# Eya3 Eyes absent homolog in Rattus norvegicus

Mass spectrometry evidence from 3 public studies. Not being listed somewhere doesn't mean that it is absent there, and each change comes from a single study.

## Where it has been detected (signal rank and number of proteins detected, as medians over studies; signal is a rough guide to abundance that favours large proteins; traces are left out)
• heart primordium: rank 3900 of 7200 (1 study)
• primitive heart tube: rank 4000 of 7100 (1 study)
• NR8383 cells: rank 3900 of 6000 (1 study)
• INS-1E cells: rank 5100 of 10000 (1 study)

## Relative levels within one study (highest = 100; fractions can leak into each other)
• fractions of INS-1E cells: cytoplasm 100, whole 48, membranes 9, nucleus 7

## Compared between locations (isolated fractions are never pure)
• cytoplasm vs total lysate, in Rattus norvegicus INS-1E cells: 1.6x higher (n=3)
• membrane fraction vs total lysate, in Rattus norvegicus INS-1E cells: 6x lower (n=3)
• nucleus vs total lysate, in Rattus norvegicus INS-1E cells: 6.8x lower (n=3)